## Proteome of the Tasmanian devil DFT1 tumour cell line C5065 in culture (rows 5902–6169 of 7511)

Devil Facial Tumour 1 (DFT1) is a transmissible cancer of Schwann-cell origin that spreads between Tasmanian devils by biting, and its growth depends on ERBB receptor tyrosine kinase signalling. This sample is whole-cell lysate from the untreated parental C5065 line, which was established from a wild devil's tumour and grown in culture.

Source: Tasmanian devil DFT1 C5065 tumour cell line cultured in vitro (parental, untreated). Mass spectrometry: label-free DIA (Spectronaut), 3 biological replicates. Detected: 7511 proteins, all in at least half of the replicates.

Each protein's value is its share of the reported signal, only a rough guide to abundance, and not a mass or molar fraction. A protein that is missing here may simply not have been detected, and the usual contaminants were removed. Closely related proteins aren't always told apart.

ZDHHC6 Palmitoyltransferase [6.9 ppm, found in 2 of 3]
FBRS Fibrosin [6.9 ppm]
LOC100919403 Cytochrome c oxidase copper chaperone COX17 [6.9 ppm]
STX17 Syntaxin 17 [6.9 ppm]
PI4KB Phosphatidylinositol 4-kinase beta [6.9 ppm]
NCOA7 Nuclear receptor coactivator 7 [6.9 ppm]
MRPL45 Tim44-like domain-containing protein [6.9 ppm]
ZNF346 Zinc finger protein 346 [6.9 ppm]
TAF1 Transcription initiation factor TFIID subunit [6.9 ppm]
ZNF711 Zinc finger protein 711 [6.9 ppm]
LTBR Lymphotoxin beta receptor [6.9 ppm]
DSCC1 Sister chromatid cohesion protein DCC1 [6.9 ppm]
TADA3 Transcriptional adapter 3 [6.9 ppm]
TELO2 Telomere length regulation protein TEL2 homolog [6.9 ppm]
BET1L t-SNARE coiled-coil homology domain-containing protein [6.9 ppm]
RRN3 RRN3 homolog, RNA polymerase I transcription factor [6.9 ppm]
TRPC4AP Transient receptor potential cation channel subfamily C member 4 associated protein [6.9 ppm]
C4H6orf136 Uncharacterized protein [6.9 ppm]
CACNB2 Voltage-dependent L-type calcium channel subunit beta-2 [6.9 ppm]
USP36 Ubiquitin specific peptidase 36 [6.9 ppm]
EHBP1 EH domain binding protein 1 [6.9 ppm]
KATNIP Katanin interacting protein [6.8 ppm]
PIAS4 Protein inhibitor of activated STAT 4 [6.8 ppm]
SLC39A1 Solute carrier family 39 member 1 [6.8 ppm]
PUS10 tRNA pseudouridine(55) synthase [6.8 ppm]
PCDH7 Protocadherin 7 [6.8 ppm, found in 2 of 3]
USP45 Ubiquitin carboxyl-terminal hydrolase [6.8 ppm]
NCOA1 Nuclear receptor coactivator [6.8 ppm]
NEURL4 Neuralized E3 ubiquitin protein ligase 4 [6.8 ppm]
AKAP11 A-kinase anchoring protein 11 [6.8 ppm]
TRIM41 Tripartite motif containing 41 [6.8 ppm]
MPP7 MAGUK p55 subfamily member 7 [6.8 ppm]
TAF5 LisH domain-containing protein [6.8 ppm]
CIT Citron Rho-interacting kinase [6.8 ppm]
MYRIP Rab effector MyRIP/Melanophilin domain-containing protein [6.8 ppm]
CASP8 Caspase 8 [6.8 ppm]
WDTC1 WD and tetratricopeptide repeats 1 [6.8 ppm]
NCOR1 Nuclear receptor corepressor 1 [6.8 ppm]
LRSAM1 Leucine rich repeat and sterile alpha motif containing 1 [6.8 ppm]
POLR1F DNA-directed RNA polymerase subunit [6.8 ppm]
ZYG11B Zyg-11 family member B, cell cycle regulator [6.8 ppm]
ADCY6 Adenylate cyclase type 6 [6.8 ppm]
LENG8 Leukocyte receptor cluster member 8 [6.8 ppm]
SENP1 SUMO specific peptidase 1 [6.8 ppm]
AKAP12 A kinase-anchoring proteins AKAP-5 and AKAP-12 calmodulin (CaM)-binding domain-containing protein [6.8 ppm]
FBH1 DNA 3'-5' helicase [6.8 ppm]
SMARCAD1 SWI/SNF-related matrix-associated actin-dependent regulator of chromatin subfamily A containing DEAD/H box 1 [6.8 ppm]
LOC100924681 SAM domain-containing protein [6.8 ppm]
A0A7N4P7F0 CASTOR1 N-terminal domain-containing protein [6.8 ppm]
LCK Tyrosine-protein kinase [6.8 ppm]
TTC30B Tetratricopeptide repeat protein 30 [6.8 ppm]
PLPP1 Phospholipid phosphatase 1 [6.8 ppm]
RAI1 Retinoic acid induced 1 [6.8 ppm]
GPT alanine transaminase [6.8 ppm]
RFT1 Protein RFT1 homolog [6.8 ppm]
GPAT4 Glycerol-3-phosphate acyltransferase 4 [6.8 ppm]
INSR Tyrosine-protein kinase receptor [6.8 ppm]
CHST7 Sulfotransferase [6.8 ppm]
IL16 Pro-interleukin-16 [6.8 ppm]
DCAF6 DDB1 and CUL4 associated factor 6 [6.8 ppm]
TMEM69 Transmembrane protein 69 [6.8 ppm]
TSEN2 tRNA-splicing endonuclease subunit Sen2 [6.7 ppm]
SLC50A1 Sugar transporter SWEET1 [6.7 ppm]
MGME1 Mitochondrial genome maintenance exonuclease 1 [6.7 ppm]
DTX2 E3 ubiquitin-protein ligase [6.7 ppm]
GGNBP2 Gametogenetin-binding protein 2 [6.7 ppm]
TMF1 TATA element modulatory factor 1 [6.7 ppm]
MECOM MDS1 and EVI1 complex locus [6.7 ppm]
CACTIN Splicing factor Cactin [6.7 ppm]
MAN1B1 alpha-1,2-Mannosidase [6.7 ppm]
MKLN1 Muskelin 1 [6.7 ppm]
GXYLT1 Glucoside xylosyltransferase 1 [6.7 ppm]
PDP2 Pyruvate dehydrogenase phosphatase catalytic subunit 2 [6.7 ppm]
SFR1 Swi5-dependent recombination DNA repair protein 1 homolog [6.7 ppm]
HSD17B6 Hydroxysteroid 17-beta dehydrogenase 6 [6.7 ppm]
SPATS2L Spermatogenesis associated serine rich 2 like [6.7 ppm]
RUFY2 RUN and FYVE domain containing 2 [6.7 ppm]
MAX MYC associated factor X [6.7 ppm]
BBS4 Bardet-Biedl syndrome 4 [6.7 ppm]
IL1RAP Interleukin 1 receptor accessory protein [6.7 ppm]
SLC30A6 Solute carrier family 30 member 6 [6.7 ppm]
KLHL26 Kelch like family member 26 [6.7 ppm, found in 2 of 3]
KDM4A [histone H3]-trimethyl-L-lysine(9) demethylase [6.7 ppm]
CACUL1 CDK2 associated cullin domain 1 [6.7 ppm]
LOC105749301 Methyl-CpG binding domain protein 1 [6.7 ppm]
NCS1 EF-hand domain-containing protein [6.7 ppm]
MDFIC MyoD family inhibitor domain containing [6.7 ppm]
POC5 Centrosomal protein POC5 [6.7 ppm]
CDH19 Cadherin domain-containing protein [6.7 ppm]
SAP30 Sin3A associated protein 30 [6.7 ppm]
RIOX2 Bifunctional lysine-specific demethylase and histidyl-hydroxylase [6.7 ppm]
WDR90 WD repeat domain 90 [6.7 ppm]
CDKN3 Cyclin-dependent kinase inhibitor 3 [6.7 ppm]
TAB2 TGF-beta activated kinase 1 (MAP3K7) binding protein 2 [6.7 ppm]
TENM3 Teneurin transmembrane protein 3 [6.6 ppm]
SLC25A28 Solute carrier family 25 member 28 [6.6 ppm]
ENTPD6 Ectonucleoside triphosphate diphosphohydrolase 6 [6.6 ppm]
PLPPR1 Phosphatidic acid phosphatase type 2/haloperoxidase domain-containing protein [6.6 ppm]
A0A7N4PSI0 KRAB domain-containing protein [6.6 ppm]
SLC35A1 Solute carrier family 35 member A1 [6.6 ppm]
PARP3 Poly [ADP-ribose] polymerase [6.6 ppm]
ZNF318 Zinc finger protein 318 [6.6 ppm]
PDPK1 3-phosphoinositide-dependent protein kinase 1 [6.6 ppm]
NR2C2 Nuclear receptor subfamily 2 group C member 2 [6.6 ppm]
ACP6 Acid phosphatase 6, lysophosphatidic [6.6 ppm]
TFE3 Transcription factor binding to IGHM enhancer 3 [6.6 ppm]
DAPK3 Death associated protein kinase 3 [6.6 ppm]
AIM2 Uncharacterized protein [6.6 ppm]
LOC111719032 Selenoprotein I [6.6 ppm]
CCNYL1 Cyclin-like domain-containing protein [6.6 ppm]
PM20D1 Peptidase M20 domain containing 1 [6.6 ppm, found in 2 of 3]
ATP9B Phospholipid-transporting ATPase [6.6 ppm]
LYSMD1 LysM domain-containing protein [6.6 ppm]
CDK2AP1 Cyclin dependent kinase 2 associated protein 1 [6.6 ppm]
WDR41 WD repeat domain 41 [6.6 ppm]
NCOA6 Nuclear receptor coactivator 6 [6.6 ppm]
SIKE1 Suppressor of IKBKE 1 [6.6 ppm]
DACH1 Dachshund family transcription factor 1 [6.6 ppm]
LOC100921010 separase [6.5 ppm]
ARHGAP42 Rho GTPase activating protein 42 [6.5 ppm]
TTF1 Myb-like domain-containing protein [6.5 ppm]
TBC1D4 TBC1 domain family member 4 [6.5 ppm]
RBX1 RING-type domain-containing protein [6.5 ppm]
NAF1 H/ACA ribonucleoprotein complex non-core subunit NAF1 [6.5 ppm]
PLSCR3 Phospholipid scramblase [6.5 ppm]
SNAP23 Synaptosomal-associated protein [6.5 ppm]
MAP3K2 Mitogen-activated protein kinase kinase kinase 2 [6.5 ppm]
NFKB1 Nuclear factor NF-kappa-B p105 subunit [6.5 ppm]
PPP1R12B cGMP-dependent protein kinase interacting domain-containing protein [6.5 ppm]
ANKRD16 Ankyrin repeat domain 16 [6.5 ppm]
WRN DNA helicase [6.5 ppm]
ANGEL1 Angel homolog 1 [6.5 ppm]
TRMT10A tRNA methyltransferase 10 homolog A [6.5 ppm]
PLEKHO1 Pleckstrin homology domain containing O1 [6.5 ppm]
ASAP3 ArfGAP with SH3 domain, ankyrin repeat and PH domain 3 [6.5 ppm]
MED12L Mediator complex subunit Med12 domain-containing protein [6.5 ppm]
COL12A1 Collagen type XII alpha 1 chain [6.5 ppm]
EHMT1 Euchromatic histone lysine methyltransferase 1 [6.5 ppm]
SUPT7L SPT7 like, STAGA complex subunit gamma [6.5 ppm]
C5H12orf57 Protein C10 [6.5 ppm]
DESI2 Desumoylating isopeptidase 2 [6.5 ppm, found in 2 of 3]
EXT1 Exostosin glycosyltransferase 1 [6.5 ppm]
TRIM59 Tripartite motif containing 59 [6.5 ppm]
LOC105749409 Bcl-2 Bcl-2 homology region 1-3 domain-containing protein [6.5 ppm]
UCK1 Uridine-cytidine kinase [6.5 ppm]
CPLANE2 Ciliogenesis and planar polarity effector 2 [6.4 ppm]
CD99 CD99 molecule (Xg blood group) [6.4 ppm]
TPBG Trophoblast glycoprotein [6.4 ppm]
PCDHGA2 Protocadherin gamma subfamily A, 2 [6.4 ppm]
RRP36 rRNA biogenesis protein RRP36 [6.4 ppm]
NSL1 NSL1 component of MIS12 kinetochore complex [6.4 ppm]
DAXX Death domain-associated protein 6 [6.4 ppm]
LRRC8E Leucine rich repeat containing 8 VRAC subunit E [6.4 ppm]
CCND1 Cyclin D1 [6.4 ppm]
SUPT3H SPT3 homolog, SAGA and STAGA complex component [6.4 ppm]
MLLT3 MLLT3 super elongation complex subunit [6.4 ppm]
THBS1 Thrombospondin 1 [6.4 ppm]
A0A7N4V593 RRM domain-containing protein [6.4 ppm]
LOC100927091 glutathione transferase [6.4 ppm]
GTF3C3 General transcription factor IIIC subunit 3 [6.4 ppm]
LOC100916273 Ig-like domain-containing protein [6.4 ppm]
LOC100914430 EF-hand domain-containing protein [6.4 ppm]
BCAR3 BCAR3 adaptor protein, NSP family member [6.4 ppm]
ANAPC2 Anaphase-promoting complex subunit 2 [6.4 ppm]
SIRT1 Sirtuin 1 [6.4 ppm]
DOP1A DOP1 leucine zipper like protein A [6.4 ppm]
KDM8 Lysine demethylase 8 [6.4 ppm, found in 2 of 3]
COP1 COP1 E3 ubiquitin ligase [6.4 ppm]
PKN1 protein kinase C [6.4 ppm]
SPIRE1 Spire type actin nucleation factor 1 [6.4 ppm]
CDH11 Cadherin 11 [6.4 ppm, found in 2 of 3]
TMEM163 Transmembrane protein 163 [6.3 ppm]
MAST2 non-specific serine/threonine protein kinase [6.3 ppm]
CLSTN1 Calsyntenin 1 [6.3 ppm]
NUDT17 Nudix hydrolase 17 [6.3 ppm]
SLC36A4 Solute carrier family 36 member 4 [6.3 ppm]
RECQL5 ATP-dependent DNA helicase [6.3 ppm]
SOGA1 Suppressor of glucose, autophagy associated 1 [6.3 ppm]
INTS5 Integrator complex subunit 5 [6.3 ppm]
CAPNS2 Calpain small subunit 2 [6.3 ppm]
HMG20B High mobility group 20B [6.3 ppm]
SPECC1 Calponin-homology (CH) domain-containing protein [6.3 ppm]
BFAR Bifunctional apoptosis regulator [6.3 ppm]
GNPTG N-acetylglucosamine-1-phosphate transferase subunit gamma [6.3 ppm]
TMEM129 Transmembrane protein 129, E3 ubiquitin ligase [6.3 ppm]
GBX2 Gastrulation brain homeobox 2 [6.3 ppm]
TACC2 Transforming acidic coiled-coil-containing protein C-terminal domain-containing protein [6.3 ppm]
AKT3 non-specific serine/threonine protein kinase [6.3 ppm]
LOC100924694 Protein bicaudal D homolog 2-like [6.3 ppm]
RNF14 RBR-type E3 ubiquitin transferase [6.3 ppm]
AHSA2P Activator of Hsp90 ATPase AHSA1-like N-terminal domain-containing protein [6.3 ppm]
G3VI35 Annexin [6.3 ppm]
BTBD10 BTB domain containing 10 [6.2 ppm]
MACO1 Macoilin [6.2 ppm]
PIGQ Phosphatidylinositol glycan anchor biosynthesis class Q [6.2 ppm, found in 2 of 3]
STK31 Serine/threonine kinase 31 [6.2 ppm]
SH3BP1 SH3 domain binding protein 1 [6.2 ppm]
MRPL27 Mitochondrial ribosomal protein L27 [6.2 ppm]
NECTIN1 Nectin cell adhesion molecule 1 [6.2 ppm, found in 2 of 3]
FASTKD3 FAST kinase domains 3 [6.2 ppm]
GRK5 G protein-coupled receptor kinase [6.2 ppm]
RAB11FIP2 RAB11 family interacting protein 2 [6.2 ppm]
TBC1D25 Rab-GAP TBC domain-containing protein [6.2 ppm]
ASH1L ASH1 like histone lysine methyltransferase [6.2 ppm]
LOC100926751 Uncharacterized protein [6.2 ppm]
MTCL1 Microtubule crosslinking factor 1 [6.2 ppm]
NUDT1 Oxidized purine nucleoside triphosphate hydrolase [6.2 ppm]
KLHL15 Kelch-like protein 15 [6.2 ppm]
EGR2 Early growth response 2 [6.2 ppm]
PTPN5 protein-tyrosine-phosphatase [6.2 ppm]
LOC111720122 Zinc finger protein 260-like [6.2 ppm]
PIK3CD phosphatidylinositol-4,5-bisphosphate 3-kinase [6.2 ppm]
A0A7N4PB92 TSC22 domain family member 1 [6.2 ppm]
FEZ1 Fasciculation and elongation protein zeta 1 [6.2 ppm]
SLC35B4 Solute carrier family 35 member B4 [6.2 ppm]
NSMAF Neutral sphingomyelinase activation associated factor [6.2 ppm]
TADA1 Transcriptional adapter 1 [6.2 ppm]
SGK3 Serum/glucocorticoid regulated kinase family member 3 [6.2 ppm]
BIRC5 Baculoviral IAP repeat-containing protein 5 [6.1 ppm]
SESTD1 SEC14 and spectrin domain containing 1 [6.1 ppm]
TGFBI Transforming growth factor beta induced [6.1 ppm]
CRYBG3 Beta/gamma crystallin 'Greek key' domain-containing protein [6.1 ppm]
KIN Kin17 DNA and RNA binding protein [6.1 ppm]
BORCS8 BLOC-1 related complex subunit 8 [6.1 ppm]
PTK7 Protein tyrosine kinase 7 (inactive) [6.1 ppm]
NR2F1 Nuclear receptor subfamily 2 group F member 1 [6.1 ppm]
SLC25A26 Solute carrier family 25 member 26 [6.1 ppm]
SUZ12 Polycomb protein VEFS-Box domain-containing protein [6.1 ppm]
RAD51 DNA repair protein RAD51 homolog [6.1 ppm]
KIF14 Kinesin family member 14 [6.1 ppm]
IGFBPL1 Uncharacterized protein [6.1 ppm, found in 2 of 3]
ATG14 Autophagy related 14 [6.1 ppm]
GNA12 G protein subunit alpha 12 [6.1 ppm]
UQCC3 Ubiquinol-cytochrome-c reductase complex assembly factor 3 [6.1 ppm]
NAV1 Neuron navigator 1 [6.1 ppm]
CADM4 Cell adhesion molecule 4 [6.1 ppm]
OTUD7B ubiquitinyl hydrolase 1 [6.1 ppm]
KLHL30 Kelch like family member 30 [6.1 ppm]
TM2D3 TM2 domain containing 3 [6.1 ppm]
FAM171A1 Family with sequence similarity 171 member A1 [6.1 ppm]
TTK TTK protein kinase [6.1 ppm]
ICMT Protein-S-isoprenylcysteine O-methyltransferase [6 ppm]
PKP4 Plakophilin 4 [6 ppm]
NEO1 Neogenin 1 [6 ppm]
ZDHHC4 Palmitoyltransferase [6 ppm]
RFK riboflavin kinase [6 ppm]
STK4 non-specific serine/threonine protein kinase [6 ppm]
BRCC3 Lys-63-specific deubiquitinase [6 ppm]
PHKG2 phosphorylase kinase [6 ppm]
ZNF503 Zinc finger protein 503 [6 ppm]
ERN1 non-specific serine/threonine protein kinase [6 ppm]
CPQ Carboxypeptidase Q [6 ppm, found in 2 of 3]
SYNRG Synergin gamma [6 ppm]
LOC100934456 AIG1-type G domain-containing protein [6 ppm]
SURF2 Surfeit 2 [6 ppm]
ZNF618 Zinc finger protein 618 [6 ppm]
GINS4 DNA replication complex GINS protein SLD5 [6 ppm]
C6orf89 Bombesin receptor activated protein [6 ppm]
PBX2 PBX homeobox 2 [6 ppm]
PDLIM1 PDZ and LIM domain 1 [6 ppm]
SH3BP4 SH3 domain binding protein 4 [6 ppm]
MALSU1 Mitochondrial assembly of ribosomal large subunit 1 [6 ppm]
TTYH3 Protein tweety homolog [6 ppm]
ASRGL1 Isoaspartyl peptidase/L-asparaginase [6 ppm]
MTRR 5-methyltetrahydrofolate-homocysteine methyltransferase reductase [6 ppm]
SLC25A43 Solute carrier family 25 member 43 [6 ppm]
LOC100918570 Envelope protein pan-Mars-Env2 [6 ppm]
TNIP1 TNFAIP3 interacting protein 1 [6 ppm]